**Regenerating islet-derived protein 3-alpha (REG3A) in Homo sapiens [Q06141]**

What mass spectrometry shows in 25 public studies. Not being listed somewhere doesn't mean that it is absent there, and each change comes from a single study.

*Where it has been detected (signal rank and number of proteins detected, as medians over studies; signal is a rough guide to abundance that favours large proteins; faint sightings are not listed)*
- jejunal mucosa | #85 of 6400 (1 study)
- ileum | #86 of 3500 (1 study)
- duodenum | #130 of 1300 (2 studies, 120 to 150)
- terminal ileum | #190 of 1500 (1 study)
- exocrine pancreas parenchyma | #510 of 5900 (1 study)
- intestine | #330 of 2200 (1 study)
- appendix | #430 of 2000 (1 study)
- feces (microbial community with Homo sapiens) | #570 of 1600 (1 study)
- aqueous humor | #410 of 700 (1 study)
- pancreatic stroma | #1400 of 5300 (1 study)
- exocrine pancreas | #1500 of 5800 (2 studies, 1100 to 1900)
- pancreatic tumor | #2000 of 8200 (2 studies, 1100 to 2800)
- pancreas | #1500 of 4400 (4 studies, 640 to 1800)
- colon | #1200 of 2300 (3 studies, 360 to 3700)
- jejunal enteroids | #2300 of 6700 (1 study)
- choroid plexus organoids | #2400 of 6300 (1 study)
- colon submucosa/wall | #1800 of 3000 (1 study)
- pancreatic islets | #2500 of 4700 (1 study)
- jejunal enterocytes | #3300 of 6200 (1 study)
- colon mucosa | #3200 of 4900 (1 study)

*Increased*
- Crohn's disease affected area vs control, in ascending colon biopsies from pediatric patients: 4.8× (n=32)
- ulcerative colitis affected area vs control, in ascending colon biopsies from pediatric patients: 4.1× (n=30)

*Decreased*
- neoplastic parenchyma vs histologically healthy acinar parenchyma, in microdissected parenchymal regions of pancreas from pancreatic ductal adenocarcinoma patients: 7.8× (n=9)
- apical-out suspension culture vs Matrigel culture, both in differentiation medium for 6 days, in human jejunal enteroids derived from adult stem cells: 8.7× (n=4)

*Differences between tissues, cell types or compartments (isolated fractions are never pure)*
- ductal organoids vs exocrine tissue, in Homo sapiens: quantified only in Exocrine tissue (n=2)